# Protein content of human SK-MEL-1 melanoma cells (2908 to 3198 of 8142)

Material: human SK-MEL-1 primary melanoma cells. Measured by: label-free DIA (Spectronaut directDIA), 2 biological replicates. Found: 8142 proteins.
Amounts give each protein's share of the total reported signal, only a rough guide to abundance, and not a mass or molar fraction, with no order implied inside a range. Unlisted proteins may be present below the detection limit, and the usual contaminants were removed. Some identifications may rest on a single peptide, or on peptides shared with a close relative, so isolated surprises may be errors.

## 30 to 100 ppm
AAGAB [Q6PD74]
AAMP [Q13685]
AASS [Q9UDR5]
ACAP2 [Q15057]
AGPAT5 [Q9NUQ2]
AIDA [Q96BJ3]
AKAP9 [Q99996]
ANAPC1 [Q9H1A4]
ANXA3 [P12429]
AP3S2 [P59780]
APCDD1L [Q8NCL9]
APMAP [Q9HDC9]
APOOL [Q6UXV4]
ARAP1 [Q96P48]
ARHGEF7 [Q14155]
ASCC2 [Q9H1I8]
ASPH [Q12797]
ATM [Q13315]
ATP13A1 [Q9HD20]
ATP2C1 [P98194]
ATP9A [O75110]
B3GAT3 [O94766]
BABAM2 [Q9NXR7]
BCAT2 [O15382]
BLTP2 [Q14667]
BPNT1 [O95861]
BPNT2 [Q9NX62]
C11orf54 [Q9H0W9]
C8orf82 [Q6P1X6]
CAB39 [Q9Y376]
CBL [P22681]
CCDC9 [Q9Y3X0]
CCZ1B/CCZ1 [P86790]
CD151 [P48509]
CD70 [P32970]
CDC73 [Q6P1J9]
CDIPT [O14735]
CDK11B [P21127]
CDK2AP1/CDK2AP2 [O14519]
CDK5RAP3 [Q96JB5]
CEP41 [Q9BYV8]
CFDP1 [Q9UEE9]
CHAMP1 [Q96JM3]
CHCHD1 [Q96BP2]
CHMP1B [Q7LBR1]
CHMP2B [Q9UQN3]
CHMP4A [Q9BY43]
CLCN3 [P51790]
CNOT7 [Q9UIV1]
CNPY3 [Q9BT09]
COG8 [Q96MW5]
COPS7A [Q9UBW8]
COQ8B [Q96D53]
CPSF4 [O95639]
CRTAP [O75718]
CUL4A [Q13619]
CWF19L1 [Q69YN2]
CYB561A3 [Q8NBI2]
DCAF8 [Q5TAQ9]
DCTN5 [Q9BTE1]
DDA1 [Q9BW61]
DERL2 [Q9GZP9]
DHCR24 [Q15392]
DHODH [Q02127]
DIABLO [Q9NR28]
DIS3L2 [Q8IYB7]
DMAC1 [Q96GE9]
DNAJB2 [P25686]
DNAJC3 [Q13217]
DOCK4 [Q8N1I0]
DPP9 [Q86TI2]
DRG2 [P55039]
EDC3 [Q96F86]
EIF2B5 [Q13144]
ELAC2 [Q9BQ52]
ELP3 [Q9H9T3]
EML3 [Q32P44]
EPS8 [Q12929]
ERBIN [Q96RT1]
ERCC4 [Q92889]
ERMP1 [Q7Z2K6]
ESF1 [Q9H501]
EXOC2 [Q96KP1]
EXOC3 [O60645]
EXOSC1 [Q9Y3B2]
F8A1 [P23610]
FAM184B [Q9ULE4]
FAM20C [Q8IXL6]
FAM91A1 [Q658Y4]
FHOD1 [Q9Y613]
FLNC [Q14315]
FLYWCH2 [Q96CP2]
FN3KRP [Q9HA64]
FOXM1 [Q08050]
FOXRED1 [Q96CU9]
GAMT [Q14353]
GCDH [Q92947]
GID8 [Q9NWU2]
GK [P32189]
GMDS [O60547]
GOLM2 [Q6P4E1]
GPAT4 [Q86UL3]
GPHN [Q9NQX3]
GTF3C4 [Q9UKN8]
GYS1 [P13807]
HARS2 [P49590]
HGH1 [Q9BTY7]
HMG20B [Q9P0W2]
HMGCL [P35914]
HOMER3 [Q9NSC5]
HSDL2 [Q6YN16]
HSF1 [Q00613]
HSPA13 [P48723]
IPO11 [Q9UI26]
ISOC2 [Q96AB3]
ITPA [Q9BY32]
KDM1A [O60341]
KDM3B [Q7LBC6]
KDM6A [O15550]
KGD4 [P82909]
KIF1B [O60333]
KNTC1 [P50748]
KRAS [P01116]
LANCL2 [Q9NS86]
LARP4 [Q71RC2]
LDAH [Q9H6V9]
LRP2 [P98164]
LUZP1 [Q86V48]
LXN [Q9BS40]
LYSMD2 [Q8IV50]
MAP2K4 [P45985]
MAPRE2 [Q15555]
MCFD2 [Q8NI22]
MLLT1 [Q03111]
MMP14 [P50281]
MPHOSPH10 [O00566]
MRPL27 [Q9P0M9]
MRPS10 [P82664]
MRPS24 [Q96EL2]
MRPS25 [P82663]
MT-CO1 [P00395]
MT-ND4 [P03905]
MT-ND5 [P03915]
MVB12A [Q96EY5]
MXRA7 [P84157]
NBN [O60934]
NCAPG2 [Q86XI2]
NCLN [Q969V3]
NCOA5 [Q9HCD5]
NEFL [P07196]
NELFA [Q9H3P2]
NFATC2 [Q13469]
NGDN [Q8NEJ9]
NIF3L1 [Q9GZT8]
NKAP [Q8N5F7]
NLE1 [Q9NVX2]
NT5C2 [P49902]
NT5DC1 [Q5TFE4]
OSTC [Q9NRP0]
OXR1 [Q8N573]
PALLD [Q8WX93]
PATL1 [Q86TB9]
PAWR [Q96IZ0]
PAXX [Q9BUH6]
PC [P11498]
PDE6D [O43924]
PDK1 [Q15118]
PGM3 [O95394]
PHF6 [Q8IWS0]
PINX1 [Q96BK5]
PIP4K2A [P48426]
PIP4P1 [Q86T03]
PLPP2 [O43688]
PLXNB2 [O15031]
POLD1 [P28340]
POLE3 [Q9NRF9]
POLR1E [Q9GZS1]
POLR1G [O15446]
POLR2G [P62487]
POP5 [Q969H6]
POR [P16435]
PPIP5K2 [O43314]
PPM1H [Q9ULR3]
PPP1R10 [Q96QC0]
PPP1R12A [O14974]
PRCC [Q92733]
PRKCD [Q05655]
PRKD3 [O94806]
PSEN1 [P49768]
PSMB8 [P28062]
PTGES2 [Q9H7Z7]
PTRH2 [Q9Y3E5]
PUM2 [Q8TB72]
PURA [Q00577]
QRICH1 [Q2TAL8]
RAB3GAP2 [Q9H2M9]
RAB4A [P20338]
RAB4B [P61018]
RABGGTA [Q92696]
RASA1 [P20936]
RBM42 [Q9BTD8]
RDH11 [Q8TC12]
RETSAT [Q6NUM9]
RIPK1 [Q13546]
RIPOR1 [Q6ZS17]
RNASEH2A [O75792]
RNF2 [Q99496]
RNF25 [Q96BH1]
RNF31 [Q96EP0]
ROCK1 [Q13464]
RPAP3 [Q9H6T3]
RPL39/RPL39P5 [P62891]
RPP30 [P78346]
RPS6KA1 [Q15418]
RRP9 [O43818]
RSL24D1 [Q9UHA3]
RSRC2 [Q7L4I2]
SAAL1 [Q96ER3]
SAR1A [Q9NR31]
SASH1 [O94885]
SBNO1 [A3KN83]
SCAF8 [Q9UPN6]
SCO2 [O43819]
SCPEP1 [Q9HB40]
SDCBP2 [Q9H190]
SDSL [Q96GA7]
SEH1L [Q96EE3]
SELENBP1 [Q13228]
SERF2 [P84101]
SF3B5 [Q9BWJ5]
SH3PXD2B [A1X283]
SHC1 [P29353]
SIPA1 [Q96FS4]
SLC30A7 [Q8NEW0]
SLC7A6OS [Q96CW6]
SMARCA1 [P28370]
SMARCB1 [Q12824]
SMPD1 [P17405]
SNX30 [Q5VWJ9]
SOAT1 [P35610]
SPAG7 [O75391]
SPC24 [Q8NBT2]
SPRYD4 [Q8WW59]
SPTLC2 [O15270]
SSH3 [Q8TE77]
STAT5B [P51692]
STAU2 [Q9NUL3]
STRN3 [Q13033]
STX6 [O43752]
STX8 [Q9UNK0]
STXBP6 [Q8NFX7]
SURF4 [O15260]
TAF7 [Q15545]
TAMM41 [Q96BW9]
TAPBP [O15533]
TBC1D14 [Q9P2M4]
TBC1D25 [Q3MII6]
TERF2IP [Q9NYB0]
TFIP11 [Q9UBB9]
THEM4 [Q5T1C6]
THUMPD1 [Q9NXG2]
TIMM21 [Q9BVV7]
TJP1 [Q07157]
TMEM106B [Q9NUM4]
TMEM192 [Q8IY95]
TOM1L2 [Q6ZVM7]
TPD52L1 [Q16890]
TRIM47 [Q96LD4]
TRMT2A [Q8IZ69]
UBE2A [P49459]
UBE2G2 [P60604]
UBE2Q1 [Q7Z7E8]
UBE2S [Q16763]
UBL3 [O95164]
UBL7 [Q96S82]
UBQLN2 [Q9UHD9]
USP48 [Q86UV5]
UTP6 [Q9NYH9]
VARS2 [Q5ST30]
VASP [P50552]
VKORC1 [Q9BQB6]
VKORC1L1 [Q8N0U8]
VPS18 [Q9P253]
VPS33A [Q96AX1]
VPS53 [Q5VIR6]
VTI1B [Q9UEU0]
WIPI1 [Q5MNZ9]
YIPF4 [Q9BSR8]
YIPF5 [Q969M3]
ZBTB8OS [Q8IWT0]
ZW10 [O43264]